CamS sex pheromone cAM373 (SAUSA300_1884), Staphylococcus aureus [A0A0H2XG95]

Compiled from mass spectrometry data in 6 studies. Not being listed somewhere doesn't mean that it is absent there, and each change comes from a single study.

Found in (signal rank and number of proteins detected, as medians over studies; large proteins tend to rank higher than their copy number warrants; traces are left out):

* cultured cells | #580 of 1400 (6 studies, 320 to 740)

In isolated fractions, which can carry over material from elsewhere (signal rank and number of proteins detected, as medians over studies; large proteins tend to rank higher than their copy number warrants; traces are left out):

* cultured cells, culture medium | #310 of 1400 (1 study)

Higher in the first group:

* 6 µM L15 (5 h) vs DMSO — Staphylococcus aureus USA300 Lac (JE2) cells — 2.5x (n=4)
* growth in milk vs growth on BHI — Staphylococcus aureus JE2 (MRSA) cultures grown on agar — 2.8x (n=5)
* growth in milk vs growth on bovine serum — Staphylococcus aureus JE2 (MRSA) cultures grown on agar — 4.4x (n=5)